Endo/exonuclease/phosphatase domain-containing protein (SMPD2), Gallus gallus

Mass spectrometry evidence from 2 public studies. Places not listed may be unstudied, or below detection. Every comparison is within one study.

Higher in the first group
day 15 vs day 1 of chondrogenic culture [chondrogenic micromass cultures from chicken embryonic limb bud chondroprogenitor cells]: 1.9x (n=3)
day 6 vs day 1 of chondrogenic culture [chondrogenic micromass cultures from chicken embryonic limb bud chondroprogenitor cells]: 2.3x (n=3)

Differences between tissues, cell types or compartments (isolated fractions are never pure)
migrasomes (collagen) vs cell body [Gallus gallus embryo cells]: 2.5x higher (n=3)
migrasomes (trypsin) vs cell body [Gallus gallus embryo cells]: 2.3x higher (n=2)